## dpy-30 (Dosage compensation protein dpy-30), Caenorhabditis elegans

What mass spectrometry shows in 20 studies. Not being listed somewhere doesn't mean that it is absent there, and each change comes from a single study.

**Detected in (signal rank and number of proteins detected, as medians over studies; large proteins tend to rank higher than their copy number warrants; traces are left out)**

  whole body — #690 of 4700 (7 studies, 300 to 2500)
  young adult — #1000 of 5200 (2 studies, 740 to 1300)
  adult worm — #700 of 2100 (1 study)
  germline — #460 of 720 (1 study)
  whole organism — #1200 of 4100 (4 studies, 620 to 3500)
  intestine — #1100 of 2100 (1 study)
  gonad — #1200 of 2500 (1 study)
  whole animal — #1800 of 3300 (2 studies, 1100 to 2500)

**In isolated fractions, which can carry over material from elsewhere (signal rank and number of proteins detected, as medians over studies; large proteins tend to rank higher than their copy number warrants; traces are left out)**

  whole-animal lysate, soluble fraction — #530 of 4000 (1 study)
  whole animal, polysomes — #560 of 2900 (1 study)

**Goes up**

  day 5 vs day 1 of adulthood, wild type [whole adult C. elegans worms]: 2.4× (n=4)
  day 15 vs day 1 of adulthood, wild type [whole adult C. elegans worms]: 1.6× (n=4)
  adult day 12 vs adult day 2, both control RNAi [whole adult Caenorhabditis elegans worms fed E. coli HT115]: 1.9× (n=5)

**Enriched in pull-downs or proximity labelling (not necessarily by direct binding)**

  GCN-1 pull-down vs N2 control [GFP-Trap pull-downs from Caenorhabditis elegans]: quantified only in GCN-1 IP (n=3)